TBCA, Tubulin-specific chaperone A, Canis lupus

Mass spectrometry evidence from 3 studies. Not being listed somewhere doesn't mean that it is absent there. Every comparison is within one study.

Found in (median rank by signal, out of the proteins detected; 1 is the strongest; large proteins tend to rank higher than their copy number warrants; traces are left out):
  MDCK cells (Canis lupus familiaris with Influenza A virus) | no. 300 of 1300 (1 study)
  SI-6 cells (Canis lupus familiaris with Influenza A virus) | no. 320 of 1300 (1 study)
  endothelial colony-forming cells | no. 1100 of 7200 (1 study)

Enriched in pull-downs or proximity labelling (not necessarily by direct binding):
  streptavidin pull-downs of APEX2 proximity-labelled proteins from MDCK-II cells | Pals1-APEX2-EGFP with H2O2 (0 min) vs no-peroxide control | quantified only in Pals1 0 min (n=3)
  streptavidin pull-downs of APEX2 proximity-labelled proteins from MDCK-II cells | Pals1-APEX2-EGFP (0 min) vs NES-APEX2 control | 2.9× (n=4)